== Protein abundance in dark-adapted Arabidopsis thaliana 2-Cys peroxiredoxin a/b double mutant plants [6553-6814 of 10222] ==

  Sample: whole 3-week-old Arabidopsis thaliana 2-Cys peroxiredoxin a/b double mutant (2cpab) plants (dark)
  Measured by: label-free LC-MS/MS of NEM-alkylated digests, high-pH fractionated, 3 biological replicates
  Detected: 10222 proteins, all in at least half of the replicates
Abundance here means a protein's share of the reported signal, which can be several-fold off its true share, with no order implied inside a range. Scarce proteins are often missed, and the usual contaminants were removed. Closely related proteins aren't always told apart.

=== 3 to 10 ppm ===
  ABCB21 ABC transporter B family member 21
  ACA10 Calcium-transporting ATPase 10, plasma membrane-type
  ADH1 Alcohol dehydrogenase class-P
  AGD12 ADP-ribosylation factor GTPase-activating protein AGD12
  AHL12 AT-hook motif nuclear-localized protein
  AOX4 Ubiquinol oxidase 4, chloroplastic/chromoplastic
  AP22.38 G-protein coupled receptor
  AP22.47 AT4G36640 protein
  APC2 Anaphase-promoting complex subunit 2
  ARID5 AT-rich interactive domain-containing protein 5
  ASK4 SKP1-like protein 4
  At1g02370 Pentatricopeptide repeat-containing protein At1g02370, mitochondrial
  At1g03250 R3H domain protein
  At1g03900 Uncharacterized protein At1g03900
  At1g11090 Alpha/beta-Hydrolases superfamily protein
  AT1G15410 Aspartate-glutamate racemase family
  At1g17130 Splicing factor YJU2
  At1g18720 At1g18720/F6A14_17
  At1g20430 Uncharacterized protein
  At1g20770 Vacuolar ATPase assembly protein VMA22
  At1g22660 Polynucleotide adenylyltransferase family protein
  At1g32360 Zinc finger CCCH domain-containing protein 12
  At1g43910 AAA-ATPase At1g43910
  At1g44810 Probable transcription factor At1g44810
  At1g47900 Filament-like protein (DUF869)
  At1g49730 Protein kinase superfamily protein
  At1g61420 S-locus lectin protein kinase family protein
  At1g63980 D111/G-patch domain-containing protein
  At1g64355 1-acyl-sn-glycerol-3-phosphate acyltransferase
  At1g66345 Pentatricopeptide repeat-containing protein At1g66345, mitochondrial
  At1g68440 At1g68440/T2E12_1
  At1g69020 Prolyl endopeptidase
  At1g69510 cAMP-regulated phosphoprotein 19-related protein
  At1g71350 Eukaryotic translation initiation factor SUI1 family protein
  At1g76980 Patatin-like phospholipase domain protein
  At1g78210 Alpha/beta-Hydrolases superfamily protein
  At2g01755 DUF7734 domain-containing protein
  At2g04940 Phospholipid scramblase
  At2g18245 Alpha/beta-Hydrolases superfamily protein
  At2g19385 At2g19385
  At2g25480 TPX2 (Targeting protein for Xklp2) protein family
  At2g28450 Zinc finger CCCH domain-containing protein 24
  At2g29320 NAD(P)-binding Rossmann-fold superfamily protein
  At2g30270 Protein LURP-one-related 7
  At2g32500 At2g32500
  At2g33630 At2g33630/F4P9.40
  AT2G39170 MEF2BNB-like protein
  AT2G39725 Expressed protein
  At2g43620 Endochitinase At2g43620
  At2g44770 ELMO/CED-12 family protein
  At2g45250 Integral membrane hemolysin-III-like protein
  At2g46000 At2g46000
  At2g48060 Piezo-type mechanosensitive ion channel component
  At3g02060 ATP-dependent DNA helicase At3g02060, chloroplastic
  At3g07640 At3g07640
  At3g15810 Protein LURP-one-related 12
  At3g19810 Large ribosomal RNA subunit accumulation protein YCED homolog 1, chloroplastic
  At3g21300 RNA methyltransferase family protein
  At3g25580 Thioredoxin superfamily protein
  At3g26360 Ribosomal protein S21 family protein
  At3g26960 Pollen Ole e 1 allergen and extensin family protein
  At3g27325 GPI inositol-deacylase
  At3g27700 Zinc finger CCCH domain-containing protein 41
  AT3G28700 Protein arginine methyltransferase NDUFAF7
  At3g45090 P-loop NTPase domain-containing protein LPA1 homolog 2
  At3g51270 non-specific serine/threonine protein kinase
  At3g52120 SWAP (Suppressor-of-White-APricot)/surp domain-containing protein / D111/G-patch domain-containing protein
  At3g56510 At3g56510
  At4g02860 Phenazine biosynthesis PhzC/PhzF protein
  At4g10030 Alpha/beta-Hydrolases superfamily protein
  At4g22285 Ubiquitin C-terminal hydrolases superfamily protein
  At4g25870 At4g25870
  At4g32790 Exostosin family protein
  AT4G33110 S-adenosyl-L-methionine-dependent methyltransferases superfamily protein
  At4g33140 AT4g33140/F4I10_70
  At4g34320 UPF0496 protein At4g34320
  At4g38062 Uncharacterized protein At4g38062
  At4g39420 Spatacsin carboxy-terminus protein
  At5g03460 Transmembrane protein
  At5g06400 Putative pentatricopeptide repeat-containing protein At5g06400, mitochondrial
  At5g09390 CD2-binding protein-like protein
  At5g09760 Plant invertase/pectin methylesterase inhibitor superfamily
  At5g11330 At5g11330
  At5g16150 Plastidic glucose transporter 4
  At5g22610 Putative F-box/FBD/LRR-repeat protein At5g22610
  At5g45160 Protein ROOT HAIR DEFECTIVE 3 homolog 2
  At5g48657 Defense protein-like protein
  At5g48660 Endoplasmic reticulum transmembrane protein
  AT5G49220 Uncharacterized protein At5g49220
  At5g49960 Ion channel protein
  At5g52780 Uncharacterized protein PAM68-like
  At5g55720 Putative pectate lyase 21
  At5g61530 Small G protein family protein / RhoGAP family protein
  ATG11 Autophagy-related protein 11
  ATG13A Autophagy-related protein 13
  ATG8E Autophagy-related protein 8e
  ATI1 ATG8-interacting protein 1
  ATL48 RING-H2 finger protein ATL48
  AUXILIN-LIKE1 Chaperone DnaJ-domain superfamily protein
  BCAT6 Branched-chain-amino-acid aminotransferase
  BES1 Protein BZR1 homolog
  BSK5 Serine/threonine-protein kinase BSK5
  BUB3.1 Mitotic checkpoint protein BUB3.1
  BZIP19 Basic leucine zipper 19
  BZIP61 Basic leucine zipper 61
  CKA2 Casein kinase II subunit alpha-2
  CKL1 Casein kinase 1-like protein 1
  CLAMT Carlactonoate CLA methyltransferase
  CML9 Calmodulin-like protein 9
  COR15B Protein COLD-REGULATED 15B, chloroplastic
  CP12-1 Calvin cycle protein CP12-1, chloroplastic
  CPA F-actin-capping protein subunit alpha
  CPD Cytochrome P450 superfamily protein
  CPK11 Calcium-dependent protein kinase 11
  CRCK2 Calmodulin-binding receptor-like cytoplasmic kinase 2
  CRK11 Cysteine-rich RLK (RECEPTOR-like protein kinase) 11
  CUL3A Cullin-3A
  CYP23 Peptidyl-prolyl cis-trans isomerase CYP23
  CYP706A4 Cytochrome P450, family 706, subfamily A, polypeptide 4
  CYP71A24 Cytochrome P450, family 71, subfamily A, polypeptide 24
  CYP81D4 At4g37330
  DHDPS1 4-hydroxy-tetrahydrodipicolinate synthase 1, chloroplastic
  DIN4 2-oxoisovalerate dehydrogenase subunit beta 2, mitochondrial
  DL3950W ABC subfamily C protein
  DTX44 Protein DETOXIFICATION 44, chloroplastic
  ECA2 Calcium-transporting ATPase 2, endoplasmic reticulum-type
  ECT8 Evolutionarily conserved C-terminal region 8
  ELP5 Elongator complex protein 5
  EMB1793 At1g76060
  ERCC1 Nucleotide repair protein
  EXPA5 Expansin-A5
  F16L2_40 DNA-binding protein-like
  F18K10.25 Mannosyltransferase, putative
  F1P2.60 Transmembrane protein
  F27K19_140 Haloacid dehalogenase-like hydrolase (HAD) superfamily protein
  F9D24.20 Uncharacterized protein F9D24.20
  FBX5 Protein ARABIDILLO 1
  FH5 Formin-like protein 5
  GAMMACAL1 Gamma carbonic anhydrase-like 1, mitochondrial
  GASA1 GAST1 protein homolog 1
  GIP1 GBF-interacting protein 1
  GLCAT14A Beta-glucuronosyltransferase GlcAT14A
  GOS11 Golgi SNAP receptor complex member 1-1
  GPT UDP-N-acetylglucosamine--dolichyl-phosphate N-acetylglucosaminephosphotransferase
  GRP-3 Glycine-rich protein 3
  GTE7 Transcription factor GTE7
  HERK1 Receptor-like protein kinase HERK 1
  HIPP33 Heavy metal-associated isoprenylated plant protein 33
  HSP21.7 21.7 kDa class VI heat shock protein
  HUB2 E3 ubiquitin protein ligase
  IAN9 Immune-associated nucleotide-binding protein 9
  IAP1 Zinc finger (C3HC4-type RING finger) family protein
  ICDH Peroxisomal isocitrate dehydrogenase [NADP]
  ICS1 Isochorismate synthase 1, chloroplastic
  KAS 3-oxoacyl-[acyl-carrier-protein] synthase, mitochondrial
  LCKB2 Sphingoid long-chain bases kinase 2, mitochondrial
  LOG1 Cytokinin riboside 5'-monophosphate phosphoribohydrolase LOG1
  LSG1-2 GTPase LSG1-2
  LYK3 LysM domain receptor-like kinase 3
  LYM2 LysM domain-containing GPI-anchored protein 2
  MAG2 RINT1-like protein MAG2
  MBD9 Methyl-CpG-binding domain-containing protein 9
  MBP2C Protein MICROTUBULE BINDING PROTEIN 2C
  MCCA Methylcrotonoyl-CoA carboxylase subunit alpha, mitochondrial
  MCK7.7 Calcineurin-like metallo-phosphoesterase superfamily protein
  MCM2 DNA replication licensing factor MCM2
  MDC12.6 S-adenosyl-L-methionine-dependent methyltransferases superfamily protein
  MDH9.19 ATP binding microtubule motor family protein
  MED8 Mediator of RNA polymerase II transcription subunit 8
  MitHPPK/DHPS Folate synthesis bifunctional protein, mitochondrial
  MJJ3.11 At5g05710
  MKP11.12 Protein prenylyltransferase superfamily protein
  MORF3 Multiple organellar RNA editing factor 3, mitochondrial
  MPF21.12 S-adenosyl-L-methionine-dependent methyltransferases superfamily protein
  MQM1.5 At5g23680
  MSJ1.2 Dbj|BAA96220.1
  MSL6 Mechanosensitive ion channel protein 6
  MTB N6-adenosine-methyltransferase non-catalytic subunit MTB
  MUB4 Membrane-anchored ubiquitin-fold protein 4
  MWD9.19 FANTASTIC four-like protein (DUF3049)
  MWF20.9 AT5g43400/MWF20_9
  MYB73 Transcription factor MYB73
  MZA15.26 At5g46840
  NET2D Protein NETWORKED 2D
  NHD1 Sodium/proton antiporter 1
  NHL2 NDR1/HIN1-like protein 2
  NOC2 Nucleolar complex-associated protein 2
  NPC1 Non-specific phospholipase C1
  NPGR2 No pollen germination related 2
  NPR5 Regulatory protein NPR5
  NRPB8B DNA-directed RNA polymerases II, IV and V subunit 8B
  NUDT2 Nudix hydrolase
  NUP96 Nuclear pore complex protein NUP96
  OFUT27 O-fucosyltransferase 27
  OFUT35 O-fucosyltransferase 35
  PAT13 Probable protein S-acyltransferase 13
  PCMP-H77 Putative pentatricopeptide repeat-containing protein At3g49142
  PELPK1 Protein PELPK1
  PEX11A Peroxisomal membrane protein 11A
  PEX6 Peroxisomal ATPase PEX6
  PGLP2 Phosphoglycolate phosphatase 2
  PGPP1 Phosphatidylglycerophosphate phosphatase 1, chloroplastic/mitochondrial
  PHGAP1 Rho GTPase activation protein (RhoGAP) with PH domain-containing protein
  PHT4;4 Ascorbate transporter, chloroplastic
  PIN3 Auxin efflux carrier component 3
  PIX13 Probable serine/threonine-protein kinase PIX13
  PP2AB2 Serine/threonine protein phosphatase 2A 55 kDa regulatory subunit B beta isoform
  PPA4 Soluble inorganic pyrophosphatase 4
  PPC3 Phosphoenolpyruvate carboxylase 3
  PPD7 PsbP domain-containing protein 7, chloroplastic
  PRA1F2 PRA1 family protein F2
  PRMT13 Probable histone-arginine methyltransferase 1.3
  PSB27-2 Photosystem II D1 precursor processing protein PSB27-H2, chloroplastic
  PTEN2B Phosphatidylinositol 3,4,5-trisphosphate 3-phosphatase and protein-tyrosine-phosphatase PTEN2B
  PUB12 U-box domain-containing protein 12
  PUP14 Purine permease 14
  PXC1 Leucine-rich repeat receptor-like protein kinase PXC1
  RBL19 Rhomboid-like protein 19
  RH1 DEAD-box ATP-dependent RNA helicase 1
  RH35 DEAD-box ATP-dependent RNA helicase 35
  RICE2 Protein RISC-INTERACTING CLEARING 3'-5' EXORIBONUCLEASE 2
  RLP19 Receptor-like protein 19
  RLP34 Receptor like protein
  RNR1 Ribonuclease II, chloroplastic/mitochondrial
  RPA2B Replication protein A 32 kDa subunit B
  RPL10B Large ribosomal subunit protein uL16y
  RPP1B Large ribosomal subunit protein P1z
  RPP1C Large ribosomal subunit protein P1y
  RPP2B Large ribosomal subunit protein P2y
  RPP8L4 Probable disease resistance RPP8-like protein 4
  RPS15AB Small ribosomal subunit protein uS8mz
  RPS17D Small ribosomal subunit protein eS17w
  S40-7 Protein S40-7
  SBT2.6 Subtilisin-like protease SBT2.6
  SCI1 Style cell-cycle inhibitor 1
  SCYL2B SCY1-like protein 2 B
  SDRD NAD(P)-binding Rossmann-fold superfamily protein
  SHOU4L2 At4g22290
  SMD1A Small nuclear ribonucleoprotein SmD1a
  SMP1 Pre-mRNA-splicing factor SLU7-A
  STP1 Sugar transport protein 1
  STP14 Sugar transport protein 14
  STR18 Thiosulfate sulfurtransferase 18
  SUB Leucine-rich repeat protein kinase family protein
  SUS6 Sucrose synthase
  SWIB5 At1g31760
  T22K7_60 Late embryogenesis abundant (LEA) hydroxyproline-rich glycoprotein family
  T3F12.1 AT4G08690 protein
  TAF14B Transcription initiation factor TFIID subunit 14b
  TCP10 Transcription factor TCP10
  TK1B Thymidine kinase b
  TMK2 Receptor-like kinase TMK2
  TOPP2 Serine/threonine-protein phosphatase PP1 isozyme 2
  TPK1 Thiamine pyrophosphokinase
  TPS8 Probable alpha,alpha-trehalose-phosphate synthase [UDP-forming] 8
  UBC6 Ubiquitin-conjugating enzyme 6
  UBP10 Ubiquitin carboxyl-terminal hydrolase 10
  UCH1 Ubiquitin carboxyl-terminal hydrolase
  UGT75B1 Glycosyltransferase
  VPS26A Vacuolar protein sorting-associated protein 26A
  WDR26 WD repeat-containing protein 26 homolog
  XEG113 Arabinosyltransferase XEG113